## P02251 (Histone H1.3), Oryctolagus cuniculus

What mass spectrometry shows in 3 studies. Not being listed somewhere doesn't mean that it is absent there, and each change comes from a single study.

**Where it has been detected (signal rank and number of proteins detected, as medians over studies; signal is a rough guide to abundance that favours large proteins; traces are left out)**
- liver  rank 100 of 1100 (1 study)
- liver (Oryctolagus cuniculus with Rabbit haemorrhagic disease virus)  rank 200 of 1200 (1 study)
- heart left ventricle  rank 570 of 4300 (1 study)
- adipose-derived mesenchymal stem cells  rank 720 of 1800 (1 study)